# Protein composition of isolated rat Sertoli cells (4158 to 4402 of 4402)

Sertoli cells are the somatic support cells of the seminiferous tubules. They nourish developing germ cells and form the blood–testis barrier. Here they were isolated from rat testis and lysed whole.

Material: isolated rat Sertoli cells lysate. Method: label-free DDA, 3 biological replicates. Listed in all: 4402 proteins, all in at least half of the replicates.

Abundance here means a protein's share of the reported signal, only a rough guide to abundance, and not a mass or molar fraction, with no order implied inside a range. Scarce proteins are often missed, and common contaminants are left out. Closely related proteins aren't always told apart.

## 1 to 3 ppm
Acbd5 (Acyl-CoA-binding domain-containing protein 5)
Acr (Acrosin)
Actrt3 (Actin-related protein T3)
Aldh1b1 (Aldehyde dehydrogenase X, mitochondrial)
Alg10b (Dol-P-Glc:Glc(2)Man(9)GlcNAc(2)-PP-Dol alpha-1,2-glucosyltransferase)
Asb9 (Uncharacterized protein)
Ate1 (Arginyl-tRNA--protein transferase 1)
Brd1 (Bromodomain containing 1 (Predicted))
Bscl2 (Seipin)
C5H4P9 (Nexilin)
Ccdc12 (Coiled-coil domain containing 12 (Predicted), isoform CRA_a)
Ccdc54 (Coiled-coil domain-containing 54)
Ccdc86 (Coiled-coil domain-containing protein 86)
Ccdc87 (Coiled-coil domain containing 87)
Ccnk (Ccnk protein)
Cdc16 (Cell division cycle 16)
Cdc37l1 (Hsp90 co-chaperone Cdc37-like 1)
Cdh2 (Cadherin-2)
Cdk5rap2 (CDK5 regulatory subunit-associated protein 2)
Cdkn2aipnl (CDKN2AIP N-terminal-like protein)
Cenpc (Centromere protein C)
Cgnl1 (Cingulin-like 1)
Clic6 (Chloride intracellular channel protein)
Clp1 (Polyribonucleotide 5'-hydroxyl-kinase Clp1)
Cnot4 (CCR4-NOT transcription complex, subunit 4)
Coq5 (2-methoxy-6-polyprenyl-1,4-benzoquinol methylase, mitochondrial)
Ctc1 (CST telomere replication complex component 1)
Ctdspl2 (CTD small phosphatase-like protein 2)
Ctps2 (CTP synthase 2)
Cutc (CutC copper transporter)
Ddx3 (DEAD (Asp-Glu-Ala-Asp) box polypeptide 3)
Ddx41 (DEAD (Asp-Glu-Ala-Asp) box polypeptide 41)
Dgat1 (O-acyltransferase)
Dhx8 (DEAH (Asp-Glu-Ala-His) box polypeptide 8)
Dlgap5 (DLG-associated protein 5)
Dmap1 (DNA methyltransferase 1-associated protein 1)
Dnai2 (Dynein axonemal intermediate chain 2)
Dnajb13 (DnaJ (Hsp40) related, subfamily B, member 13)
Dpy19l1 (Protein C-mannosyl-transferase DPY19L1)
Ebpl (Emopamil binding protein-like (Predicted), isoform CRA_a)
Echdc2 (Enoyl CoA hydratase domain-containing 2)
Eed (Embryonic ectoderm development)
Egln1 (EGL nine homolog 1 (C. elegans))
Egr1 (Early growth response protein)
Eif1 (Eukaryotic translation initiation factor 1)
Eloa (Elongin-A)
Engase (Endo-beta-N-acetylglucosaminidase)
Ephx2 (Bifunctional epoxide hydrolase 2)
Eri3 (ERI1 exoribonuclease family member 3)
Evl (Ena/VASP-like protein)
Exd1 (Exonuclease 3'-5' domain-containing 1)
Exosc4 (Exosome component 4)
Fam111a (Family with sequence similarity 111, member A)
Fam13b (Family with sequence similarity 13, member B)
Flcn (Folliculin)
Foxk1 (Forkhead box K1)
Golt1b (Golgi transport 1B)
Gpatch11 (G patch domain-containing 11)
Gpc1 (Glypican-1)
Gtf2a1l (General transcription factor 2A subunit 1-like)
Gtf2f2 (General transcription factor IIF subunit 2)
Gtf3c1 (General transcription factor 3C polypeptide 1)
H1-7 (Testis-specific H1 histone)
Habp4 (Intracellular hyaluronan-binding protein 4)
Hcfc2 (Host cell factor 2)
Hmg20a (High mobility group 20A)
Hmga2 (High mobility group AT-hook 2)
Ilkap (Integrin-linked kinase-associated serine/threonine phosphatase 2C)
Ints7 (Integrator complex subunit 7)
Ipo11 (Importin 11)
Ireb2 (Iron-responsive element-binding protein 2)
Izumo1 (Izumo sperm-egg fusion protein 1)
Klhl36 (Kelch-like protein 36)
Lemd3 (LEM domain-containing 3)
Leng8 (Leukocyte receptor cluster member 8)
Leo1 (RNA polymerase-associated protein LEO1)
Liat1 (Ligand of ATE1)
LOC100360316 (High mobility group nucleosomal binding domain 2)
LOC100912534 (DNA-directed RNA polymerases I, II, and III subunit RPABC3-like)
LOC498675 (Similar to human chromosome 3 open reading frame 62)
Lrrc1 (Leucine-rich repeat-containing 1)
Ltv1 (Protein LTV1 homolog)
Magea11 (Melanoma antigen family A, 11)
Mbd3 (Mbd3 protein)
Men1 (Menin)
Mpc1l (Mitochondrial pyruvate carrier)
Mrpl21 (Mitochondrial ribosomal protein L21)
Mrpl24 (Large ribosomal subunit protein uL24m)
Mrpl27 (Mitochondrial ribosomal protein L27)
Mrpl33 (Mitochondrial ribosomal protein L33)
Mrpl43 (Mitochondrial ribosomal protein L43)
Mrps21 (Mitochondrial ribosomal protein S21)
Mrps26 (Small ribosomal subunit protein mS26)
Mrps30 (Mitochondrial ribosomal protein S30)
Naa11 (N-alpha-acetyltransferase 11)
Nat9 (N-acetyltransferase 9)
Nav2 (Neuron navigator 2)
Nf1x (Nuclear factor 1)
Nfxl1 (Nuclear transcription factor, X-box-binding-like 1)
Nifk (MKI67 FHA domain-interacting nucleolar phosphoprotein)
Nle1 (Nle1 protein)
Noc2l (NOC2-like nucleolar-associated transcriptional repressor)
Nop9 (NOP9 nucleolar protein)
Nova1 (RNA-binding protein Nova-1)
Nsd2 (Histone-lysine N-methyltransferase)
Nub1 (Negative regulator of ubiquitin-like proteins 1)
Orc3 (Origin recognition complex subunit 3)
Otud6a (OTU deubiquitinase 6A)
Parg (Poly (ADP-ribose) glycohydrolase, isoform CRA_b)
Pex11b (Peroxisomal biogenesis factor 11 beta)
Pgs1 (Phosphatidylglycerophosphate synthase 1)
Pias2 (E3 SUMO-protein ligase PIAS2)
Polr1d (RCG42593, isoform CRA_a)
Polr2c (Polymerase (RNA) II (DNA directed) polypeptide C, 33kDa)
Polr3a (DNA-directed RNA polymerase subunit)
Ppie (Peptidyl-prolyl cis-trans isomerase E)
Ppm1j (Protein phosphatase 1J)
Ppp6r3 (Protein phosphatase 6, regulatory subunit 3)
Prim1 (DNA primase)
Psmg1 (Down syndrome critical region homolog 2 (Human) (Predicted), isoform CRA_b)
Ptpn2 (Tyrosine-protein phosphatase non-receptor type 2)
Pum2 (Pumilio RNA-binding family member 2)
Pwp2 (PWP2 periodic tryptophan protein homolog (yeast))
Q71DI1 (Dermcidin)
Rad18 (RAD18 E3 ubiquitin protein ligase)
Rbm26 (RNA-binding motif protein 26)
Rbm33 (RNA-binding motif protein 33)
Rbm7 (Rbm7 protein)
Rdh14 (Retinol dehydrogenase 14 (all-trans/9-cis/11-cis))
RGD1307554 (Similar to CG16812-PA)
RGD1310819 (Similar to putative protein (5S487))
RGD1559903 (Similar to RIKEN cDNA 1700049L16)
Rhbdd1 (Rhomboid-related protein 4)
Rnf114 (E3 ubiquitin-protein ligase RNF114)
Rnf25 (Ring finger protein 25)
Rp9 (Retinitis pigmentosa 9)
Rpf2 (Brix domain containing 1)
Rpl10 (Large ribosomal subunit protein uL16)
Rpl39l (LOC497860 protein)
Rptor (Regulatory-associated protein of MTOR, complex 1)
Scrn1 (Secernin-1)
Scyl1 (N-terminal kinase-like protein)
Sec61a2 (Sec61 translocon alpha 2 subunit)
Serac1 (Serine active site-containing 1)
Sf3b6 (Splicing factor 3B, subunit 6)
Sfswap (Splicing factor, suppressor of white-apricot homolog)
Smap2 (Small ArfGAP2)
Smc6 (SMC6 structural maintenance of chromosomes 6-like 1 (Yeast) (Predicted))
Spag16 (Spag16 protein)
Specc1 (Sperm antigen with calponin homology and coiled-coil domains 1)
Srp9 (Signal recognition particle 9 kDa protein)
Srrm5 (Serine/arginine repetitive matrix 5)
Srsf4 (Serine and arginine-rich-splicing factor 4)
SRY (SRY protein)
Stag3 (Cohesin subunit SA-3)
Stk10 (Serine/threonine-protein kinase 10)
Stk36 (Serine/threonine kinase 36)
Syncrip (Heterogeneous nuclear ribonucleoprotein Q)
Taf15 (TATA-box-binding protein-associated factor 15)
Tbp (TATA box binding protein)
Tdrd9 (ATP-dependent RNA helicase TDRD9)
Tead1 (TEA domain transcription factor 1)
Tex14 (Inactive serine/threonine-protein kinase TEX14)
Tex30 (Putative uncharacterized protein RGD1309095_predicted)
Tle3 (Transducin-like enhancer protein 3)
Tmem201 (Transmembrane protein 201)
Tmem247 (Transmembrane protein 247)
Tmem97 (Transmembrane protein 97)
Tmprss12 (Transmembrane protease, serine 12)
Toe1 (Target of EGR1, member 1 (Nuclear) (Predicted), isoform CRA_e)
Tssk1b (non-specific serine/threonine protein kinase)
Ttll10 (Protein polyglycylase TTLL10)
Txnl4a (Similar to DNA segment, Chr 18, Wayne State University 98, expressed (Predicted), isoform CRA_b)
Uck1 (Uridine kinase)
Wapl (WAPL cohesin release factor)
Wdr46 (BING4 protein)
Wdr75 (WD repeat domain 75)
Wiz (Widely-interspaced zinc finger motifs)
Zc2hc1b (Zinc finger, C2HC-type-containing 1B)
Zfp541 (Zinc finger protein 541)
Zfp608 (Zinc finger protein 608)
Zfpl1 (RCG47159, isoform CRA_a)
Zfpm1 (Zinc finger protein, multitype 1)
Zmat1 (RCG38044, isoform CRA_b)
Zmynd15 (Zinc finger, MYND domain containing 15 (Predicted), isoform CRA_a)

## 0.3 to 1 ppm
A2m (Alpha-2-macroglobulin)
Akap10 (A-kinase-anchoring protein 10)
Arid2 (AT-rich interaction domain 2)
Atf7ip (Activating transcription factor 7-interacting protein)
Atp1a4 (Sodium/potassium-transporting ATPase subunit alpha-4)
Brd7 (Bromodomain-containing 7)
Ccdc97 (Coiled-coil domain-containing 97)
Coprs (Coordinator of PRMT5 and differentiation stimulator)
Cttnbp2nl (CTTNBP2 N-terminal like (Predicted), isoform CRA_a)
Cwc27 (Peptidyl-prolyl cis-trans isomerase CWC27 homolog)
Drc7 (Dynein regulatory complex subunit 7)
Eapp (E2F-associated phosphoprotein)
Entpd6 (Ectonucleoside triphosphate diphosphohydrolase 6)
Fads2 (Acyl-CoA 6-desaturase)
Fbxo3 (F-box only protein 3)
Henmt1 (Small RNA 2'-O-methyltransferase)
Hpf1 (Histone PARylation factor 1)
Insl6 (Insulin-like peptide INSL6)
Klhl10 (Kelch-like protein 10)
Letmd1 (LETM1 domain-containing 1)
LOC289035 (Similar to UDP-N-acetylglucosamine:a-1,3-D-mannoside beta-1,4-N-acetylgluco)
LOC679087 (Similar to swan)
Med1 (Mediator complex subunit 1)
Morf4l1 (Mortality factor 4-like protein 1)
Mroh2a (Uncharacterized protein)
Nupr2 (Nuclear protein 2, transcriptional regulator)
Ogfod3 (2-oxoglutarate and iron-dependent oxygenase domain-containing protein 3)
Pias4 (Pias4 protein)
Pih1d2 (PIH1 domain-containing 2)
Q66H24 (Uncharacterized protein C9orf40 homolog)
Q66H33 (Uncharacterized protein C3orf38 homolog)
Rbm3 (RNA binding motif protein 3, isoform CRA_a)
Reep2 (Receptor expression-enhancing protein)
RGD1562161 (RGD1562161 protein)
Rprd1a (Regulation of nuclear pre-mRNA domain-containing 1A)
Sbf1 (SET-binding factor 1)
Selenoh (Uncharacterized protein)
Simc1 (SUMO-interacting motif-containing protein 1)
Srd5a3 (Polyprenol reductase)
Sugp1 (SURP and G-patch domain-containing protein 1)
Sumo3 (Small ubiquitin-related modifier 3)
Tacc3 (Transforming, acidic coiled-coil-containing protein 3)
Taf5l (Taf5l protein)
Tefm (Putative uncharacterized protein RGD1306595)
Timm9 (Mitochondrial import inner membrane translocase subunit Tim9)
Tmco2 (Transmembrane and coiled-coil domains 2)
Tryx5 (Trypsin X5)
Usp32 (Ubiquitin-specific peptidase 32)
Usp42 (Ubiquitin carboxyl-terminal hydrolase 42)
Vkorc1l1 (Vitamin K epoxide reductase complex subunit 1-like protein 1)
Vrk3 (Vaccinia related kinase 3)
Wdr63 (WD repeat domain 63)
Yipf5 (Ac2-256)
Zcchc8 (Zinc finger CCHC-type-containing 8)
Zfp800 (Zinc finger protein 800)
Zgpat (Zinc finger CCCH-type with G patch domain-containing protein)

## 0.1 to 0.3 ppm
Boll (Boule homolog, RNA-binding protein)
Ift80 (Intraflagellar transport protein 80 homolog)
Iqcg (IQ domain-containing protein G)
Ncbp2 (Nuclear cap-binding protein subunit 2)